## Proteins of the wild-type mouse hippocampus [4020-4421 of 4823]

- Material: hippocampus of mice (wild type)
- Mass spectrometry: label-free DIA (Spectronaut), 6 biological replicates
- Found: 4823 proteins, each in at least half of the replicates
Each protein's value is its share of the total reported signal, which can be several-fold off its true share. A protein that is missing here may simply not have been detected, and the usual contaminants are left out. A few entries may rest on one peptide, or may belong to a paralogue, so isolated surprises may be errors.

- Srp14 [P16254] | 3.3 ppm
- Kctd21/Kctd1 [Q3URF8] | 3.3 ppm
- Ipcef1 [Q5DU31] | 3.3 ppm
- Serpina1d [Q00897] | 3.3 ppm
- Sirt5 [Q8K2C6] | 3.3 ppm
- Pir [Q9D711] | 3.3 ppm
- Zdhhc5 [Q8VDZ4] | 3.3 ppm
- Mettl13 [Q91YR5] | 3.3 ppm
- Slc22a23 [Q3UHH2] | 3.3 ppm
- Grm1 [P97772] | 3.3 ppm
- Inpp5e [Q9JII1] | 3.3 ppm
- Kcnab1 [P63143] | 3.3 ppm
- Stxbp3 [Q60770] | 3.3 ppm
- Scrn2 [Q8VCA8] | 3.3 ppm
- Slc4a3 [P16283] | 3.3 ppm
- Ctu2 [Q3U308] | 3.3 ppm
- Ubap1 [Q8BH48] | 3.3 ppm
- Ccdc91 [Q9D8L5] | 3.2 ppm
- Snrnp27 [Q8K194] | 3.2 ppm
- Prpf31 [Q8CCF0] | 3.2 ppm
- Ubac1 [Q8VDI7] | 3.2 ppm
- Pnck [Q9QYK9] | 3.2 ppm
- Napepld [Q8BH82] | 3.2 ppm
- Capg [P24452] | 3.2 ppm
- Syt6 [Q9R0N8] | 3.2 ppm
- Mrpl40 [Q9Z2Q5] | 3.2 ppm
- Ferry3 [Q91YN0] | 3.2 ppm
- Relch [Q148V7] | 3.2 ppm
- Txlna [Q6PAM1] | 3.2 ppm
- Adcy3 [Q8VHH7] | 3.2 ppm
- Q8VE95, UPF0598 protein C8orf82 homolog | 3.2 ppm
- Mmgt1 [Q8K273] | 3.2 ppm
- Ocrl [Q6NVF0] | 3.2 ppm
- Atp2a3 [Q64518] | 3.2 ppm
- Ubap2l [Q80X50] | 3.2 ppm
- Wnk2 [Q3UH66] | 3.2 ppm
- Prkdc [P97313] | 3.1 ppm, seen in 5 of 6
- Nherf2 [Q9JHL1] | 3.1 ppm
- Gigyf2 [Q6Y7W8] | 3.1 ppm
- Gys1 [Q9Z1E4] | 3.1 ppm
- Myl6b [Q8CI43] | 3.1 ppm
- Cnksr2 [Q80YA9] | 3.1 ppm
- Ss18l1 [Q8BW22] | 3.1 ppm
- Acot8 [P58137] | 3.1 ppm
- Faim2 [Q8K097] | 3.1 ppm
- Man2b1 [O09159] | 3.1 ppm
- Eif4a2 [P10630] | 3.1 ppm
- Haghl [Q9DB32] | 3.1 ppm
- Tnc [Q80YX1] | 3.1 ppm
- Nudt16l1 [Q8VHN8] | 3.1 ppm
- Gab1 [Q9QYY0] | 3.1 ppm
- Ccdc88a [Q5SNZ0] | 3.1 ppm, seen in 5 of 6
- Pdzd11 [Q9CZG9] | 3.1 ppm
- Kiz [Q3UXL4] | 3 ppm
- Ythdf2 [Q91YT7] | 3 ppm
- Rbfox3 [Q8BIF2] | 3 ppm
- Vasn [Q9CZT5] | 3 ppm, seen in 5 of 6
- Wdr45b [Q9CR39] | 3 ppm
- Spta1 [P08032] | 3 ppm
- Atp8a2 [P98200] | 3 ppm
- Pcmtd2 [Q8BHD8] | 3 ppm
- Cd44 [P15379] | 3 ppm
- Map7 [O88735] | 3 ppm
- Fmod [P50608] | 3 ppm, seen in 5 of 6
- Mfn1 [Q811U4] | 3 ppm
- Prpf6 [Q91YR7] | 3 ppm
- Sos1 [Q62245] | 3 ppm
- Vps9d1 [Q8C190] | 3 ppm
- Brcc3 [P46737] | 3 ppm
- Map2k7 [Q8CE90] | 3 ppm, seen in 5 of 6
- Bckdhb [Q6P3A8] | 3 ppm, seen in 5 of 6
- Rbm15 [Q0VBL3] | 3 ppm
- Ufl1 [Q8CCJ3] | 3 ppm
- Aftph [Q80WT5] | 3 ppm
- Itsn2 [Q9Z0R6] | 3 ppm, seen in 5 of 6
- Taok3 [Q8BYC6] | 2.9 ppm
- Lrch1 [P62046] | 2.9 ppm
- Serac1 [Q3U213] | 2.9 ppm
- Ephx2 [P34914] | 2.9 ppm
- Ksr2 [Q3UVC0] | 2.9 ppm
- Mavs [Q8VCF0] | 2.9 ppm
- Nacc1 [Q7TSZ8] | 2.9 ppm
- Pigk [Q9CXY9] | 2.9 ppm
- Tomm6 [Q9CQN3] | 2.9 ppm
- Cnot7 [Q60809] | 2.9 ppm
- Mrps24 [Q9CQV5] | 2.9 ppm
- Sec14l1 [A8Y5H7] | 2.9 ppm
- Cpsf3 [Q9QXK7] | 2.9 ppm
- Tes [P47226] | 2.9 ppm
- Slc5a6 [Q5U4D8] | 2.8 ppm
- Iqcb1 [Q8BP00] | 2.8 ppm
- Ikbkg [O88522] | 2.8 ppm
- Kcna1 [P16388] | 2.8 ppm
- Heatr5b [Q8C547] | 2.8 ppm
- Map9 [Q3TRR0] | 2.8 ppm
- Chl1 [P70232] | 2.8 ppm
- Camlg [P49070] | 2.8 ppm
- Armc7 [Q3UJZ3] | 2.8 ppm, seen in 5 of 6
- Tex2 [Q6ZPJ0] | 2.8 ppm
- Syt4 [P40749] | 2.8 ppm
- Gadd45gip1 [Q9CR59] | 2.8 ppm
- Th [P24529] | 2.8 ppm
- Adap2 [Q8R2V5] | 2.8 ppm
- Prrc1 [Q3UPH1] | 2.8 ppm
- Spns1 [Q8R0G7] | 2.8 ppm
- Frem2 [Q6NVD0] | 2.8 ppm
- Cab39l [Q9DB16] | 2.8 ppm
- Tgfbrap1 [Q3UR70] | 2.8 ppm
- Znf365 [Q8BG89] | 2.8 ppm
- Aagab [Q8R2R3] | 2.7 ppm
- Wipf3 [P0C7L0] | 2.7 ppm
- Slc9a7 [Q8BLV3] | 2.7 ppm
- Nipal3 [Q8BGN5] | 2.7 ppm
- Daam2 [Q80U19] | 2.7 ppm
- Mdga2 [P60755] | 2.7 ppm
- Ccnb1 [P24860] | 2.7 ppm
- Htatsf1 [Q8BGC0] | 2.7 ppm
- Parva [Q9EPC1] | 2.7 ppm
- Ppp6r3 [Q922D4] | 2.7 ppm
- Anks1a [P59672] | 2.7 ppm
- Thg1l [Q9CY52] | 2.7 ppm
- Limch1 [Q3UH68] | 2.7 ppm
- Cyp4x1 [Q6A152] | 2.7 ppm
- Ahsa2 [Q8N9S3] | 2.7 ppm
- Flot2 [Q60634] | 2.6 ppm, seen in 5 of 6
- Dsg4 [Q7TMD7] | 2.6 ppm
- Nf2 [P46662] | 2.6 ppm
- Slc12a5 [Q91V14] | 2.6 ppm
- Cuedc2 [Q9CXX9] | 2.6 ppm
- Dtnb [O70585] | 2.6 ppm
- Hs1bp3 [Q3TC93] | 2.6 ppm
- Bpnt2 [Q80V26] | 2.6 ppm
- Chchd7 [Q8K2Q5] | 2.6 ppm
- Cdk11b [P24788] | 2.6 ppm
- Cplx3 [Q8R1B5] | 2.6 ppm
- Tmem151a [Q6GQT5] | 2.6 ppm
- Slc25a25 [A2ASZ8] | 2.6 ppm
- Gar1 [Q9CY66] | 2.6 ppm
- Cr1l [Q64735] | 2.6 ppm
- Slc6a4 [Q60857] | 2.6 ppm
- Spata2 [Q8K004] | 2.6 ppm
- Bid [P70444] | 2.6 ppm
- Snx32 [Q80ZJ7] | 2.6 ppm
- Cpsf2 [O35218] | 2.5 ppm
- Vipas39 [Q8BGQ1] | 2.5 ppm
- Ehd2 [Q8BH64] | 2.5 ppm
- Tmem222 [Q8BVA2] | 2.5 ppm
- Gtf2a1 [Q99PM3] | 2.5 ppm
- Zyg11b [Q3UFS0] | 2.5 ppm
- Agtpbp1 [Q641K1] | 2.5 ppm
- S100a1 [P56565] | 2.5 ppm
- Nr3c1 [P06537] | 2.5 ppm
- Fcho2 [Q3UQN2] | 2.5 ppm
- Plekhf1 [Q3TB82] | 2.5 ppm
- Crybb1 [Q9WVJ5] | 2.5 ppm
- Enah [Q03173] | 2.5 ppm
- Ankib1 [Q6ZPS6] | 2.5 ppm
- Pex11b [Q9Z210] | 2.5 ppm, seen in 5 of 6
- Gdpgp1 [Q3TLS3] | 2.5 ppm
- Csnk1g1 [Q8BTH8] | 2.5 ppm
- Mrc2 [Q64449] | 2.5 ppm
- Gpaa1 [Q9WTK3] | 2.5 ppm
- Fuca1 [Q99LJ1] | 2.5 ppm
- Rundc3a [O08576] | 2.5 ppm
- Castor2 [Q8CAB8] | 2.5 ppm
- Ggact [Q923B0] | 2.5 ppm, seen in 5 of 6
- Fubp1 [Q91WJ8] | 2.5 ppm
- Sema4d [O09126] | 2.4 ppm
- Pgam5 [Q8BX10] | 2.4 ppm
- Clint1 [Q99KN9] | 2.4 ppm
- Dph2 [Q9CR25] | 2.4 ppm
- Pbdc1 [Q9D0B6] | 2.4 ppm
- Tsc22d2 [E9Q7M2] | 2.4 ppm
- Rims3 [Q80U57] | 2.4 ppm
- Ube2a [Q9Z255] | 2.4 ppm
- Stx5 [Q8K1E0] | 2.4 ppm
- Dgkh [D3YXJ0] | 2.4 ppm
- Camkk2 [Q8C078] | 2.4 ppm
- Lrrc4 [Q99PH1] | 2.4 ppm
- Spred2 [Q924S7] | 2.4 ppm
- Dap3 [Q9ER88] | 2.4 ppm
- Wdr41 [Q3UDP0] | 2.4 ppm
- Adgrb2 [Q8CGM1] | 2.4 ppm
- Gpd1l [Q3ULJ0] | 2.4 ppm
- Actl6a [Q9Z2N8] | 2.4 ppm
- Slc27a5 [Q4LDG0] | 2.4 ppm
- Plpp6 [Q9D4F2] | 2.4 ppm
- Trim9 [Q8C7M3] | 2.4 ppm
- Nup62 [Q63850] | 2.4 ppm, seen in 5 of 6
- Nt5c1a [A3KFX0] | 2.4 ppm, seen in 5 of 6
- Ptprs [B0V2N1] | 2.4 ppm
- Ccdc127 [Q3TC33] | 2.3 ppm
- Npc1 [O35604] | 2.3 ppm
- Anapc4 [Q91W96] | 2.3 ppm
- Spata16 [Q8C636] | 2.3 ppm
- Cstf1 [Q99LC2] | 2.3 ppm
- Slc39a6 [Q8C145] | 2.3 ppm
- Rbl2 [Q64700] | 2.3 ppm
- Gpc5 [Q8CAL5] | 2.3 ppm
- Smim1 [P0C8K7] | 2.3 ppm
- Gfra1 [P97785] | 2.3 ppm
- Lrba [Q9ESE1] | 2.3 ppm
- Ccdc85b [Q6PDY0] | 2.3 ppm, seen in 5 of 6
- Puf60 [Q3UEB3] | 2.3 ppm
- Ssr3 [Q9DCF9] | 2.3 ppm
- Mylk [Q6PDN3] | 2.3 ppm
- Arhgap44 [Q5SSM3] | 2.3 ppm
- C1ql3 [Q9ESN4] | 2.3 ppm
- Gosr2 [O35166] | 2.3 ppm
- Wdr5 [P61965] | 2.3 ppm
- Grik3 [B1AS29] | 2.3 ppm
- Nup160 [Q9Z0W3] | 2.3 ppm
- Abcb9 [Q9JJ59] | 2.3 ppm
- Smarca4 [Q3TKT4] | 2.3 ppm
- Nat8l [Q3UGX3] | 2.2 ppm
- Gfra2 [O08842] | 2.2 ppm
- Suco [Q8C341] | 2.2 ppm, seen in 4 of 6
- Prpf40a [Q9R1C7] | 2.2 ppm
- Caly [Q9DCA7] | 2.2 ppm
- Stard5 [Q9EPQ7] | 2.2 ppm
- Ppp1cc [P63087] | 2.2 ppm
- Prph [P15331] | 2.2 ppm, seen in 4 of 6
- Prrc2b [Q7TPM1] | 2.2 ppm
- Minpp1 [Q9Z2L6] | 2.2 ppm
- Man2a2 [Q8BRK9] | 2.2 ppm
- Osbpl10 [S4R1M9] | 2.2 ppm
- A1bg [Q19LI2] | 2.2 ppm, seen in 3 of 6
- Magoh [P61327] | 2.2 ppm
- Dbndd2 [Q9CRD4] | 2.2 ppm
- Cd99l2 [Q8BIF0] | 2.2 ppm
- Lrtm2 [Q8BGX3] | 2.2 ppm
- Phldb1 [Q6PDH0] | 2.2 ppm
- Thumpd3 [P97770] | 2.2 ppm
- Plrg1 [Q922V4] | 2.2 ppm
- Kcnip4 [Q6PHZ8] | 2.2 ppm
- Slc25a44 [Q8BGF9] | 2.2 ppm
- Tmem94 [Q7TSH8] | 2.1 ppm, seen in 5 of 6
- Edc4 [Q3UJB9] | 2.1 ppm
- Cpsf1 [Q9EPU4] | 2.1 ppm
- Pbx1 [P41778] | 2.1 ppm
- Sgpl1 [Q8R0X7] | 2.1 ppm, seen in 5 of 6
- Il1rapl1 [P59823] | 2.1 ppm
- Ppip5k1 [A2ARP1] | 2.1 ppm
- Rpgr [Q9R0X5] | 2.1 ppm, seen in 5 of 6
- Ap1g2 [O88512] | 2.1 ppm
- Snn [P61807] | 2.1 ppm
- Abcf3 [Q8K268] | 2.1 ppm
- Mrpl44 [Q9CY73] | 2.1 ppm
- Timm17b [Q9Z0V7] | 2.1 ppm, seen in 5 of 6
- Vars2 [Q3U2A8] | 2.1 ppm
- Bag1 [Q60739] | 2.1 ppm
- Thrsp [Q62264] | 2.1 ppm
- Kndc1 [Q0KK55] | 2.1 ppm
- Rhoc [Q62159] | 2.1 ppm
- Dnaja3 [Q99M87] | 2.1 ppm
- Ostc [Q78XF5] | 2.1 ppm
- Mrpl46 [Q9EQI8] | 2.1 ppm
- Rb1cc1 [Q9ESK9] | 2.1 ppm
- Pmvk [Q9D1G2] | 2.1 ppm
- Nxt2/Nxt1 [Q3UNA4] | 2.1 ppm
- Asphd1 [Q2TA57] | 2.1 ppm
- Spindoc [Q05AH6] | 2 ppm
- Dffa [O54786] | 2 ppm
- Colec11 [Q3SXB8] | 2 ppm, seen in 5 of 6
- Mcf2l [Q64096] | 2 ppm
- Ctnnd1 [P30999] | 2 ppm, seen in 5 of 6
- Smchd1 [Q6P5D8] | 2 ppm
- Uba1y [P31254] | 2 ppm
- Itih2 [Q61703] | 2 ppm
- Prp4k [Q61136] | 2 ppm
- Mturn [Q8CGA4] | 2 ppm
- Phactr3 [Q8BYK5] | 2 ppm
- Serpini1 [O35684] | 2 ppm
- F11r [O88792] | 2 ppm
- Rad21 [Q61550] | 2 ppm
- Gosr1 [O88630] | 2 ppm
- Gemin5 [Q8BX17] | 2 ppm
- Osbpl9 [A2A8Z1] | 2 ppm
- Cwc27 [Q3TKY6] | 2 ppm
- Sarm1 [Q6PDS3] | 2 ppm
- Arfip1 [G5E8V9] | 2 ppm
- Srsf7 [Q8BL97] | 2 ppm, seen in 5 of 6
- Supt6h [Q62383] | 2 ppm
- Ntng1 [Q8R4G0] | 2 ppm
- Nfkbib [Q60778] | 2 ppm
- Mrps11 [Q9DCA2] | 2 ppm
- Mybpc3 [O70468] | 1.9 ppm
- Ankmy2 [Q3TPE9] | 1.9 ppm
- Tor1b [Q9ER41] | 1.9 ppm
- Ubl7 [Q91W67] | 1.9 ppm
- Anpep [P97449] | 1.9 ppm
- Galnt17 [Q7TT15] | 1.9 ppm
- Hrg [Q9ESB3] | 1.9 ppm
- Tmem109 [Q3UBX0] | 1.9 ppm, seen in 4 of 6
- Surf1 [P09925] | 1.9 ppm
- Pltp [P55065] | 1.9 ppm, seen in 5 of 6
- Pcm1 [Q9R0L6] | 1.9 ppm
- Sipa1l1 [Q8C0T5] | 1.9 ppm
- Eif5a2 [Q8BGY2] | 1.9 ppm
- Cdc26 [Q99JP4] | 1.9 ppm
- Rragd [Q7TT45] | 1.9 ppm
- Serpina1e [Q00898] | 1.9 ppm, seen in 5 of 6
- Speg [Q62407] | 1.9 ppm, seen in 5 of 6
- Adpgk [Q8VDL4] | 1.9 ppm
- Dohh [Q99LN9] | 1.9 ppm
- Mon1a [Q6PDG8] | 1.9 ppm
- Pcyt1b [Q811Q9] | 1.9 ppm
- Eif2ak4 [Q9QZ05] | 1.9 ppm
- V-AKT [P31748] | 1.9 ppm
- Polr2e [Q80UW8] | 1.9 ppm
- Slc6a2 [O55192] | 1.9 ppm
- Apoh [Q01339] | 1.9 ppm
- Sult4a1 [P63046] | 1.9 ppm
- Ythdf3 [Q8BYK6] | 1.9 ppm
- Psmg2 [Q9EST4] | 1.8 ppm
- Pip5k1c [O70161] | 1.8 ppm
- Mtnd5 [P03921] | 1.8 ppm
- Camk2n2 [Q78WH7] | 1.8 ppm
- Slirp [Q9D8T7] | 1.8 ppm
- Hexim1 [Q8R409] | 1.8 ppm
- Tmco1 [Q921L3] | 1.8 ppm, seen in 5 of 6
- Pmch [P56942] | 1.8 ppm
- Wdfy1 [E9Q4P1] | 1.8 ppm, seen in 3 of 6
- Atxn2 [O70305] | 1.8 ppm
- Dnajb2 [Q9QYI5] | 1.8 ppm
- Cabs1 [Q8C633] | 1.8 ppm
- Aplp2 [Q06335] | 1.8 ppm
- Ca11 [O70354] | 1.8 ppm
- Gbf1 [Q6DFZ1] | 1.8 ppm
- Trmt5 [Q9D0C4] | 1.8 ppm
- Pdlim7 [Q3TJD7] | 1.8 ppm, seen in 4 of 6
- Agfg1 [Q8K2K6] | 1.8 ppm
- Atl3 [Q91YH5] | 1.8 ppm
- Gfap [P03995] | 1.8 ppm
- Scoc [Q78YZ6] | 1.8 ppm
- Snx24 [Q9CRB0] | 1.8 ppm
- Lzts3 [A2AHG0] | 1.8 ppm
- Lypla1 [P97823] | 1.8 ppm
- Mtif2 [Q91YJ5] | 1.8 ppm
- Hspbap1 [Q8BK58] | 1.8 ppm
- Sdhaf2 [Q8C6I2] | 1.8 ppm
- Cox6a1 [P43024] | 1.8 ppm
- Ywhaq [P68254] | 1.8 ppm
- Fam163b [Q8BUM6] | 1.8 ppm
- Tatdn1 [Q6P8M1] | 1.8 ppm, seen in 5 of 6
- Chd5 [A2A8L1] | 1.8 ppm
- Tdrp [Q8C5P7] | 1.8 ppm
- Aatk [Q80YE4] | 1.8 ppm
- Ica1l [Q3TY65] | 1.7 ppm
- Dhx9 [O70133] | 1.7 ppm
- Acp1 [Q9D358] | 1.7 ppm
- Ccdc50 [Q810U5] | 1.7 ppm
- Rnf20 [Q5DTM8] | 1.7 ppm
- Srxn1 [Q9D975] | 1.7 ppm
- Nipa1 [Q8BHK1] | 1.7 ppm
- Ndufaf6 [A2AIL4] | 1.7 ppm
- Epn2 [Q8CHU3] | 1.7 ppm
- Csmd1 [Q923L3] | 1.7 ppm, seen in 5 of 6
- Ube2g1 [P62254] | 1.7 ppm
- Rnf170 [Q8CBG9] | 1.7 ppm
- Slc18a2 [Q8BRU6] | 1.7 ppm
- Fbxo3 [Q9DC63] | 1.7 ppm
- Ptpn1 [P35821] | 1.7 ppm
- Clip1 [Q922J3] | 1.7 ppm
- Arxes1/Arxes2 [C0HK79] | 1.7 ppm
- Etnk1 [Q9D4V0] | 1.7 ppm
- Ssu72 [Q9CY97] | 1.7 ppm
- Pik3r1 [P26450] | 1.7 ppm
- Abhd2 [Q9QXM0] | 1.7 ppm
- Tcf25 [Q8R3L2] | 1.7 ppm
- Reps1 [O54916] | 1.7 ppm
- Tns3 [Q5SSZ5] | 1.6 ppm
- Arhgef25 [Q9CWR0] | 1.6 ppm
- Rhbdd2 [Q8VEK2] | 1.6 ppm
- Zdhhc17 [Q80TN5] | 1.6 ppm, seen in 5 of 6
- Scfd2 [Q8BTY8] | 1.6 ppm, seen in 5 of 6
- Tgfb1i1 [Q62219] | 1.6 ppm
- Arhgdib [Q61599] | 1.6 ppm
- Mfge8 [P21956] | 1.6 ppm
- Hdac4 [Q6NZM9] | 1.6 ppm
- Mrps14 [Q9CR88] | 1.6 ppm, seen in 5 of 6
- Kptn [Q8VCX6] | 1.6 ppm
- Adck1 [Q9D0L4] | 1.6 ppm
- Megf9 [Q8BH27] | 1.6 ppm
- Cacnb4 [Q8R0S4] | 1.6 ppm
- Iqgap1 [Q9JKF1] | 1.6 ppm
- Amot [Q8VHG2] | 1.6 ppm
- Pin4 [Q9CWW6] | 1.6 ppm
- Skp2 [Q9Z0Z3] | 1.6 ppm
- Pde2a [Q922S4] | 1.6 ppm
- Hace1 [Q3U0D9] | 1.5 ppm
- Fntb [Q8K2I1] | 1.5 ppm
- Rnf181 [Q9CY62] | 1.5 ppm
- Irs2 [P81122] | 1.5 ppm
- Cpq [Q9WVJ3] | 1.5 ppm
- Ppp4r3a [Q6P2K6] | 1.5 ppm
- Mrps35 [Q8BJZ4] | 1.5 ppm
- Cth [Q8VCN5] | 1.5 ppm
- Elp6 [Q8BK75] | 1.5 ppm
- Trmt61a [Q80XC2] | 1.5 ppm
- Wars1 [P32921] | 1.5 ppm
- Kif21a [Q9QXL2] | 1.5 ppm